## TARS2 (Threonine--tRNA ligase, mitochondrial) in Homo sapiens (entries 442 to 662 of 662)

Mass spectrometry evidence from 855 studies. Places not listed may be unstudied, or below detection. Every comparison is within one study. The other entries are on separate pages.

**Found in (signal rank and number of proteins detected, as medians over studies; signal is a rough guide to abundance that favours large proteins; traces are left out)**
* naive pluripotent stem cells; #3000 of 4300 (1 study)
* iPSC-derived astrocytes (Homo sapiens with JC polyomavirus); #3900 of 7600 (1 study)
* HFFF-TERT fibroblasts (Homo sapiens with human cytomegalovirus); #3500 of 5800 (1 study)
* fibroblasts (Homo sapiens with Murine respirovirus); #3900 of 7300 (1 study)
* SK-MEL-147 cells; #4100 of 8000 (1 study)
* naive T cells; #3400 of 5400 (1 study)
* neurons; #3500 of 5800 (1 study)
* A549 cells (Homo sapiens with Human adenovirus C serotype 5); #3400 of 5600 (1 study)
* ES-2 cells; #3200 of 4800 (1 study)
* neural progenitor cells; #3900 of 7300 (3 studies, 3100 to 4600)
* memory T cells; #3400 of 5500 (1 study)
* pleura; #3400 of 5500 (1 study)
* LX-2 cells; #3900 of 7300 (2 studies, 3800 to 4100)
* pelvis bone marrow; #3400 of 5500 (1 study)
* head and neck squamous cell carcinoma tumor; #4500 of 9200 (1 study)
* endothelial colony forming cells; #4200 of 8300 (1 study)
* brain microvascular endothelial cells; #3300 of 5100 (4 studies, 2900 to 3700)
* foreskin fibroblasts; #4000 of 7200 (1 study)
* OVCAR-8 cells; #3800 of 6300 (2 studies, 3600 to 3900)
* T24 cells; #3600 of 5700 (3 studies, 1800 to 4500)
* sperm; #3400 of 5000 (3 studies, 3000 to 3900)
* SW1990 cells; #4000 of 7000 (1 study)
* EGI-1 cells; #3600 of 5800 (1 study)
* fibroblasts (Homo sapiens with human cytomegalovirus); #3900 of 6600 (1 study)
* skull; #3400 of 5100 (1 study)
* CaOV3 cells; #3400 of 5000 (1 study)
* iPSC-derived midbrain dopaminergic neurons; #4000 of 6800 (2 studies, 3700 to 4200)
* ERα-CALUX cells; #3300 of 4700 (1 study)
* mammary xenograft tumor (Homo sapiens with Mus musculus); #4400 of 8100 (1 study)
* HFFF-TERT fibroblasts; #4000 of 6900 (2 studies, 3300 to 4800)
* HUVEC; #4500 of 8500 (3 studies, 3300 to 5500)
* HFFF-TERT fibroblasts (Homo sapiens with Vaccinia virus); #4100 of 6900 (2 studies, 3200 to 4900)
* LPS141 cells; #4000 of 6600 (1 study)
* glioma stem cells; #4100 of 7000 (3 studies, 2200 to 5600)
* white matter; #4100 of 6900 (1 study)
* BLM cells; #4400 of 7700 (1 study)
* gingival fibroblasts (Homo sapiens with Human alphaherpesvirus 1); #3600 of 5200 (1 study)
* HCT116 cells; #4300 of 7200 (13 studies, middle half 3900 to 4400)
* SK-MEL-2 cells; #4100 of 6600 (1 study)
* ARPE-19 cells; #4600 of 8300 (1 study)
* pelvis; #3800 of 5400 (1 study)
* umbilical vein endothelial cells; #4000 of 6200 (2 studies, 3800 to 4200)
* SKOV3-IP1 cells; #4100 of 6300 (1 study)
* 2-cell embryo; #4100 of 6100 (1 study)
* BJ-5ta cells; #4200 of 6400 (1 study)
* blood outgrowth endothelial cells; #4800 of 8300 (1 study)
* HUVEC-CS cells; #4100 of 5900 (1 study)
* synovial fibroblasts; #4100 of 6000 (1 study)
* hTERT RPE-1 cells; #4700 of 7800 (2 studies, 3700 to 5700)
* thoracic aorta; #4400 of 6800 (1 study)
* PANC-1 cells; #4600 of 7200 (4 studies, 3800 to 4800)
* EBC-1 cells; #4500 of 7100 (1 study)
* iPSC-derived midbrain progenitor cells; #4500 of 6700 (1 study)
* aortic endothelial cells; #5100 of 8600 (1 study)
* liver endothelial cells; #5200 of 8400 (1 study)
* brain endothelial cells; #5300 of 8500 (1 study)
* kidney endothelial cells; #5300 of 8500 (1 study)
* lung endothelial cells; #5400 of 8500 (1 study)
* cardiac endothelial cells; #5500 of 8400 (1 study)

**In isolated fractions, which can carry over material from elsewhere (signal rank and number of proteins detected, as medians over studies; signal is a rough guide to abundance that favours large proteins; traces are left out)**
* SH-SY5Y cells, mitochondria; #120 of 3000 (1 study)
* HepG2 cells, mitochondria; #250 of 1700 (1 study)
* U2OS cells, mitochondria; #320 of 2100 (1 study)
* HEK293 cells, mitochondria; #400 of 2900 (7 studies, 220 to 990)
* K562 cells, mitochondria; #420 of 3100 (1 study)
* HEK293T cells, mitochondria; #420 of 2800 (3 studies, 330 to 750)
* PC-3 cells, membranes; #550 of 4600 (1 study)
* MOLM-13 cells, mitochondria; #370 of 2100 (1 study)
* AMO-1 cells, cell surface; #450 of 2600 (1 study)
* K562 cells, mitochondria soluble fraction; #420 of 2200 (1 study)
* metastatic melanoma tissue, extracellular vesicles; #780 of 6000 (1 study)
* RPMI 8226 cells, cell surface; #590 of 3400 (1 study)
* HEK293 cells, nucleoplasm; #920 of 3700 (2 studies, 750 to 1100)
* HEK293F cells, microsomes; #1000 of 3500 (1 study)
* HEK293 cells, soluble fraction; #1200 of 4300 (1 study)

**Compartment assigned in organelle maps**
* mitochondrion; U2OS cells, NCI-H1975 cells, NCI-H2009 cells, Flp-In 293 cells, MRC-5 cells, fibroblasts, HFFF2 cells, liver, HEK293 cells, SGBS adipocytes, THP-1 cells, iNeurons, A549 cells

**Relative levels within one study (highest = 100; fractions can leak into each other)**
* HCC1143 cells 100, MCF7 cells 73, HCC1419 cells 66, MDA-MB-157 cells 62, down to CAL-51 cells 44
* HCC1599 cells 100, HCC2157 cells 97, MDA-MB-453 cells 63, MDA-MB-468 cells 56, down to HCC1937 cells 37
* hepatocytes 100, Kupffer cells 13, liver sinusoidal endothelial cells 10, hepatic stellate cells 9
* SIG-M5 cells 100, HL-60 cells 87, SKM-1 cells 81, PLB-985 cells 75, down to OCI-AML2 cells 38
* A375 cells 100, SH-4 cells 97, SK-MEL-3 cells 96, G-361 cells 94, down to RPMI-7951 cells 40
* TT cells 100, KYSE-270 cells 78, COR-L24 cells 45, SU.86.86 cells 42
* induced pluripotent stem cells 100, iPSC-derived endothelial cells 29, HUVEC 24
* HEK293T cells 100, SK-N-AS cells 70, Jurkat cells 36, CAL-33 cells 30
* white adipose tissue 100, stromal vascular fraction 82, adipocytes 39
* HEK293T cells 100, U2OS cells 41, RPE1 cells 29, HCT116 cells 20
* Hep3B cells 100, SNU-182 cells 95, HuH-1 cells 71, HepG2 cells 53, down to HuH-6 cells 20
* NCI-H1975 cells 100, A431 cells 85, K562 cells 84, MCF7 cells 84, down to LPS141 cells 22
* MIA PaCa-2 cells 100, Panc 10.05 cells 90, AsPC-1 cells 72, HPAC cells 67, down to PANC-1 cells 36
* Hep3B cells 100, SNU-182 cells 95, HuH-1 cells 72, PH5CH-LTm cells 72, down to Huh-6 cells 20
* GIN8 cells 100, astrocytes 82, GIN31 cells 66, GIN28 cells 36
* A2780 cells 100, KURAMOCHI cells 80, OVSAHO cells 75, IGROV1 cells 40, down to SK-OV-3 cells 13
* MCF10A cells 100, BT-549 cells 17, MDA-MB-231 cells 13
* fractions of MDA-MB-231 cells: motile vesicles 100, large extracellular vesicles 44, blebbisomes 41, small extracellular vesicles 11

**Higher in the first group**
* 22Rv1 prostate cancer cells vs benign RWPE-1 cells, both in MEM — human 22Rv1 prostate cancer cells vs human RWPE-1 benign prostate epithelial cells — 3.9x (n=3)
* EBV infection (7 days) vs uninfected — primary B cells isolated from human peripheral blood and cultured — 1.3x (n=3)
* EBV infection (14 days) vs uninfected — primary B cells isolated from human peripheral blood and cultured — 1.4x (n=3)
* EBV infection (28 days) vs uninfected — primary B cells isolated from human peripheral blood and cultured — 1.4x (n=3)
* triple-negative breast tumor vs matched adjacent non-tumor tissue — surgically resected breast tissue from patients with triple-negative breast cancer — 2.2x (n=9)
* 96 h after BCR stimulation vs before stimulation — primary chronic lymphocytic leukemia B cells from peripheral blood of patients, cultured ex vivo — 2.9x (n=6)
* primary colorectal cancer tumour vs normal colon tissue — formalin-fixed paraffin-embedded tissue from colorectal cancer patients — 1.7x (n=16)
* 30 days of differentiation vs undifferentiated stem cells — human neocortex-derived neuroepithelial stem cell cultures — 2.5x (n=3)
* 60 days of differentiation vs undifferentiated stem cells — human neocortex-derived neuroepithelial stem cell cultures — 3.2x (n=3)
* 90 days of differentiation vs undifferentiated stem cells — human neocortex-derived neuroepithelial stem cell cultures — 2.9x (n=3)
* 120 days of differentiation vs undifferentiated stem cells — human neocortex-derived neuroepithelial stem cell cultures — 1.8x (n=2)
* rosiglitazone vs solvent control — adipocytes differentiated in culture from stromal vascular fraction cells of human subcutaneous adipose tissue — 3.8x (n=7)
* gefitinib-resistant HCC827/GR vs parental HCC827 — human HCC827 lung adenocarcinoma cells — 1.7x (n=3)
* venetoclax-azacitidine resistant subline vs parental — human HL-60 acute myeloid leukemia cells — 2x (n=4)
* Torin2 (24 h) vs DMSO — human HMC3 microglial cells — 1.6x (n=3)
* iPSC 201B7 vs parental dermal fibroblasts — human induced pluripotent stem cells 201B7 vs human dermal fibroblasts HDF1388 in culture — 2x (n=3)
* day 60 vs day 5 of maturation, wild type — human iPSC-derived cardiomyocytes — 4.2x (n=3)
* day 60 vs day 5 of maturation, cTnC D65A mutant — human iPSC-derived cardiomyocytes — 5.8x (n=3)
* day 5 vs day 3 of doxycycline-induced NGN3 differentiation — human NGN3-inducible iPSC-derived neurons (NGN3m line) differentiated in culture — 2x (n=3)
* chronic BRAF-inhibitor resistant vs parental, both DMSO-treated — human K029A melanoma cells — 1.4x (n=3)
* PMA vs untreated, in SNORD127-inactivated cells — human K562 cells with SNORD127 gene inactivated — 1.7x (n=3)
* PMA vs untreated, in SNORD98-inactivated cells — human K562 cells with SNORD98 gene inactivated — 1.6x (n=4)
* PMA vs untreated, in SNORD91A-inactivated cells — human K562 cells with SNORD91A gene inactivated — 1.7x (n=4)
* hepatocellular carcinoma tumor vs adjacent non-tumor tissue — liver tissue from patients with hepatocellular carcinoma — 1.6x (n=124)
* LNCaP prostate cancer cells vs benign RWPE-1 cells, both in MEM — human LNCaP prostate cancer cells vs human RWPE-1 benign prostate epithelial cells — 2.2x (n=3)
* interleukin-4 (M2a polarisation) vs M-CSF-only control — surface proteins of human monocyte-derived macrophages differentiated in culture from CD14+ blood monocytes — 2x (n=2)
* IGF1 supplementation vs none, day 3 of differentiation — primary human myotubes differentiated in culture from skeletal muscle myoblasts in serum-free medium — 1.5x (n=4)
* IGF1 supplementation vs none, day 5 of differentiation — primary human myotubes differentiated in culture from skeletal muscle myoblasts in serum-free medium — 2x (n=4)
* IGF1 supplementation vs none, day 8 of differentiation — primary human myotubes differentiated in culture from skeletal muscle myoblasts in serum-free medium — 1.5x (n=4)
* IGF1 supplementation vs none, day 9 of differentiation — primary human myotubes differentiated in culture from skeletal muscle myoblasts in serum-free medium — 2.3x (n=4); this study has 3 more such comparisons
* PC3 prostate cancer cells vs benign RWPE-1 cells, both in MEM — human PC3 prostate cancer cells vs human RWPE-1 benign prostate epithelial cells — 2x (n=3)
* JNJ-64619178 plus indisulam (96 h) vs DMSO — human PSN1 pancreatic cancer cells — 1.7x (n=8)
* retinoic acid in 10% FBS for 6 days vs undifferentiated — human SH-SY5Y neuroblastoma cells — 1.6x (n=3)
* differentiation for 10 days vs undifferentiated, wild type — human SH-SY5Y neuroblastoma cells — 1.6x (n=3)
* SW620 vs SW480 cells — human SW620 colorectal adenocarcinoma cells vs human SW480 colorectal adenocarcinoma cells — 1.4x (n=3)
* chronic vs acute stimulation at day 8 — in vitro stimulated primary human T cells — 2x (n=3)
* GPX1 shRNA knockdown vs non-targeting control shRNA — human T-5H-FC#1 myxoid liposarcoma model cells transduced with lentiviral shRNA, grown as adherent monolayer cultures — 1.8x (n=3)
* MVA infection (12 h) vs mock-infected (12 h) — PMA-differentiated human THP-1 macrophages — 1.4x (n=2)
* MVA infection with cytosine arabinoside (12 h) vs mock-infected (12 h) — PMA-differentiated human THP-1 macrophages — 1.3x (n=2)

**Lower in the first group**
* PeS-9 (4 µM, 48 h) vs DMSO vehicle — human 22Rv1 prostate cancer cells — 2.7x (n=3)
* 24 h after induction vs uninduced, both DMSO vehicle — chromatin fraction of human BLaER1 cells — 1.6x (n=3)
* 100 µM paraquat (24 h) vs untreated — primary human brain microvascular endothelial cells expanded in culture — 2.8x (n=3)
* BT-549 triple-negative breast cancer cells vs non-tumorigenic MCF-10A cells — human BT-549 breast cancer cells vs human MCF-10A breast epithelial cells — 5.5x (n=9)
* SARS-CoV-2 infection (24 h) vs mock — human Calu-3 cells — 1.3x (n=3)
* hESC-macrophage engraftment vs no macrophages, day 3 — engineered cardiac microtissues from human embryonic stem cell-derived cardiomyocytes and fibroblasts — 1.5x (n=7)
* day 70 vs day 0 of differentiation — human cerebral organoids derived from stem cells — 1.4x (n=4)
* day 120 vs day 0 of differentiation — human cerebral organoids derived from stem cells — 1.5x (n=4)
* colorectal cancer vs adenoma — colorectal carcinoma tissue vs colorectal adenoma tissue — 1.8x (n=30)
* cortical organoids (IDMA medium) vs undifferentiated iPSCs — 10-week cortical organoids differentiated from human induced pluripotent stem cells vs human induced pluripotent stem cells (UCLiOO017-A-1 line) — 1.8x (n=3)
* covalent PIN1 inhibitor CL41 vs DMSO — cultured human cells — 1.6x (n=2)
* covalent PIN1 inhibitor CL71 vs DMSO — cultured human cells — 1.4x (n=2)
* cysteine vs untreated — human cultured cells — 1.8x (n=3)
* GC7 vs untreated — human DU145 prostate cancer cells — 2.6x (n=3)
* CB039 (24 h) vs DMSO — human HCT-116 colon cancer cells — 1.8x (n=4)
* indisulam (24 h) vs DMSO — human HCT116 cells — 2.2x (n=6)
* GTPBP8 knockout vs wild type — mitochondria isolated from human HEK293 cells — 1.8x (n=3)
* elesclomol with CuCl2 vs vehicle (DMSO) — human HT-1080 fibrosarcoma cells — 1.5x (n=3)
* PSTK knockout vs wild type — human HT-1080 cells — 1.6x (n=5)
* PSTK knockout vs wild type, both treated with BSO — human HT-1080 cells — 1.8x (n=5)
* serum starvation (0.01% FBS, 1 day) vs complete medium — proliferative early-passage human IMR90 lung fibroblasts — 1.5x (n=3)
* day 12 vs day 0 of neuronal differentiation — H9 human embryonic stem cells differentiating into induced neurons by NGN2 induction — 1.4x (n=2)
* day 7 of neuronal induction vs undifferentiated iPSCs — human iPSC-derived cells carrying doxycycline-inducible NGN2, cultured feeder-free — 1.7x (n=3)
* day 14 of neuronal induction vs undifferentiated iPSCs — human iPSC-derived cells carrying doxycycline-inducible NGN2, cultured feeder-free — 1.6x (n=3)
* lesional psoriasis skin vs healthy control skin — laser-microdissected inner epidermis (excluding stratum corneum) of human skin biopsies — 1.5x (n=8)
* Crohn's disease vs healthy control — intestinal biopsies (ileum or colon) from newly diagnosed, treatment-naive patients and healthy controls — 2.3x (n=67)
* iPSC-derived endothelial cells (day 21) vs undifferentiated iPSCs — human iPSC-derived endothelial cells vs human induced pluripotent stem cells — 3.4x (n=3)
* day 21 of neuronal differentiation vs undifferentiated iPSCs — human KOLF2.1J iPSCs differentiated into neurons in culture — 1.5x (n=5)
* day 28 of neuronal differentiation vs undifferentiated iPSCs — human KOLF2.1J iPSCs differentiated into neurons in culture — 1.7x (n=5)
* day 1 vs day 0 of doxycycline-induced NGN3 differentiation — human NGN3-inducible iPSC-derived neurons (NGN3m line) differentiated in culture — 1.7x (n=3)
* day 4 of differentiation vs day 0 iPSCs — human Ff-I01 iPSCs differentiated into hepatocyte-like cells in 2D culture — 1.6x (n=2)
* apical-out suspension culture vs Matrigel culture, both in differentiation medium for 6 days — human jejunal enteroids derived from adult stem cells — 2.1x (n=4)
* MYLIP knockdown vs non-targeting control — lysosomes isolated by Lyso-IP from human K562 CRISPRi cells (total lysosomal extract) — 1.4x (n=3)
* apalutamide-resistant vs parental — human LNCaP prostate cancer cells grown as 3D organoids in matrix — 1.5x (n=4)
* CL1-5 cell line vs CL1-0 cell line — membrane proteins from human lung adenocarcinoma cell lines — 2.8x (n=3)
* long-term estrogen-deprived (LTED) vs parental, both serum-starved and unstimulated — human MCF7 breast cancer cells — 1.5x (n=3)
* tamoxifen-resistant (TAMR) vs parental, both serum-starved and unstimulated — human MCF7 breast cancer cells — 1.7x (n=3)
* cisplatin-resistant vs cisplatin-sensitive — human MDA-MB-231 triple-negative breast cancer cells — 1.6x (n=3)
* TR-57 (150 nM, 48 h) vs DMSO vehicle — human MDA-MB-231 triple-negative breast cancer cells — 1.6x (n=11)
* MDA-MB-231 triple-negative breast cancer cells vs non-tumorigenic MCF-10A cells — human MDA-MB-231 breast cancer cells vs human MCF-10A breast epithelial cells — 7.5x (n=9)
* PMA vs untreated — human MO3.13 oligodendroglial cell line — 2x (n=3)
* day 8 vs day 0 of neuronal induction, 2D culture — human ReNcell neural stem cells differentiated into neurons — 1.4x (n=2)
* palbociclib alone (enlarged) vs palbociclib plus Torin1 for 6 days — human RPE1 cells arrested in G1 with palbociclib — 1.6x (n=3)
* retinoic acid (7 days) vs vehicle — human SH-SY5Y neuroblastoma cells — 1.6x (n=3)
* 32 °C vs 37 °C in CPSF6 knockdown cells — human U-2 OS osteosarcoma cells — 1.6x (n=4)
* H2O2 (5 min) vs untreated — chromatin fraction of human U2OS cells — 1.7x (n=4)
* H2O2 (20 min) vs untreated — chromatin fraction of human U2OS cells — 1.7x (n=4)
* H2O2 (60 min) vs untreated — chromatin fraction of human U2OS cells — 1.5x (n=4)
* EL133 vs DMSO — human U2OS cells — 1.7x (n=4)

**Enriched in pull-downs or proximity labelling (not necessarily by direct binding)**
* 3xFLAG-AMBRA1 pull-down vs 3xFLAG alone — anti-FLAG pull-downs from human BT-12 atypical teratoid rhabdoid tumor cells — quantified only in BT12 AMBRA1 (n=5)
* 3xFLAG-AMBRA1 pull-down vs 3xFLAG alone, both with pevonedistat — anti-FLAG pull-downs from human BT-12 atypical teratoid rhabdoid tumor cells — 2.4x (n=5)
* 3xFLAG-AMBRA1 pull-down vs 3xFLAG alone, both with pevonedistat — anti-FLAG pull-downs from human BT-16 atypical teratoid rhabdoid tumor cells — quantified only in BT16 AMBRA1 inhibitor (n=5)
* AMANZI G RNA pull-down vs sense control RNA pull-down — RNA pull-downs from nuclear extract of human cultured cells — quantified only in AMANZI G (n=3)
* 3xFLAG-UBE2H WT pull-down vs mock — anti-FLAG pull-downs from human HEK293 cells — 3.6x (n=3)
* GTPBP8 S124A-BirA* vs mitochondrial targeting sequence-BirA* control — streptavidin pull-downs of biotinylated proteins from mitochondria of human HEK293 Flp-In T-REx cells expressing BirA* fusions — 2.4x (n=3)
* wild-type GATAD1 pull-down vs non-induced control — anti-FLAG pull-downs from human Flp-In T-REx HEK-293 cells expressing BirA-FLAG-GATAD1 — 2.1x (n=3)
* MTS-APEX2 labelling pull-down vs negative control — streptavidin pull-downs of biotin-labelled proteins from human HEK293 cells expressing mitochondrial matrix-targeted APEX2 — 16x (n=3)
* GlcNAz labeling vs no GlcNAz — GlcNAz click-chemistry pull-downs from human HEK293T cells — 4.4x (n=3)
* Halo-SAP25 del110-119 pull-down vs Halo alone — Halo-tag affinity purifications from transiently transfected human 293T cells — quantified only in SAP25 del110-119 (n=3)
* BirA*-LSD1 pull-down vs BirA*-NLS — streptavidin pull-downs from human HEK293T cells transiently expressing BirA* fusion proteins — 2.4x (n=3)
* GFP-TRIB2 pull-down vs GFP alone — anti-GFP pull-downs from human HEK293T cells transiently expressing GFP-fusion proteins — 4.3x (n=3)
* FAM134C homodimer pull-down vs Venus fragments alone — anti-GFP pull-downs from human HEK293T cells transiently expressing split-Venus fragments — 2.2x (n=3)
* TRMT112-BirA* pull-down vs BirA* alone — BioID streptavidin pull-downs from human HEK293T cells — quantified only in TRMT112 WT (n=5)
* FLAG-TRAF7 WD40 pull-down vs empty FLAG vector, with Tri1 1-128-Strep co-expressed — anti-FLAG pull-downs from human HEK293T cells co-expressing Tri1 residues 1-128-Strep — quantified only in WD40 bait, Tri1 1-128 (n=3)
* AKAP2 pull-down vs empty vector pull-down — Strep-Tactin pull-downs from human HEK293T cells — 2.8x (n=3)
* POU5F1B-HA pull-down vs GFP control — anti-HA pull-downs from human HT29 colorectal cancer cells with doxycycline-induced transgene — 2.1x (n=3)
* HSP27 immunoprecipitation vs beads-only control — anti-HSP27 immunoprecipitations from human PC-3 prostate cancer cells — 4.1x (n=3)
* HA-FLAG-CCNF pull-down vs HA-FLAG-TBC1D7 pull-down — anti-HA pull-downs from human SH-SY5Y cells stably expressing HA-FLAG-tagged proteins — 4.5x (n=3)
* GFP-VPS4a pull-down vs GFP control pull-down — anti-GFP pull-downs from human U2OS cells — 5.6x (n=3)
* endocytosed biotinylated capture vs control capture, hypoxia — streptavidin pull-downs from human U87MG glioma cells — 3.4x (n=3)

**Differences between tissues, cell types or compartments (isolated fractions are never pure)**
* primary adipocytes vs stromal vascular fraction — Homo sapiens — 1.9x lower (n=7)
* cancer-associated fibroblasts vs cancer cell lines — Homo sapiens — 1.9x lower (n=3)
* membrane/organelle fraction vs cytosol, resting cells — Homo sapiens CD4+ T cells — 3.9x higher (n=3)
* fibroblasts vs iPSCs — Homo sapiens — 1.3x lower (n=3)
* foreskin fibroblasts vs H9 embryonic stem cells — Homo sapiens — 1.4x lower (n=3)
* immortalized HCMEC/D3 cells vs primary HBMVEC — Homo sapiens — 1.7x higher (n=3)
* HCT116 vs HCT15 cells, both with BSA vehicle — Homo sapiens — 2.8x lower (n=6)
* nuclear fraction vs cytoplasmic fraction — Homo sapiens HEK293F cells — 3.1x lower (n=4)
* microsomes vs cell lysate — human HEK293T cells expressing cleavable epitope-tagged REEP5 — 1.7x lower (n=3)
* hepatic stellate cells vs hepatocytes — Homo sapiens — 11x lower (n=3)
* HUVECs vs iPSCs — Homo sapiens — 3.6x lower (n=3)
* hiPS cells vs HEK293 cells, both carrying inducible KRAB-dCas9 — Homo sapiens — 3.5x lower (n=3)
* KURAMOCHI vs NIHOVCAR3 cells — Homo sapiens — 2.2x higher (n=6)
* KURAMOCHI vs CAOV3 cells — Homo sapiens — 2.4x higher (n=6)
* liver sinusoidal endothelial cells vs hepatocytes — Homo sapiens — 7.6x lower (n=3)
* MoVes vs small EVs — extracellular vesicles from human MDA-MB-231 breast cancer cells — 9.6x higher (n=3)
* nucleus vs whole cell input — human neural stem cells — 1.5x lower (n=4)
* PC3 vs 22RV1 cells, both vehicle controls in full medium — Homo sapiens — 2.4x higher (n=2)
* RKO cells vs iPSCs — Homo sapiens — 1.5x lower (n=3)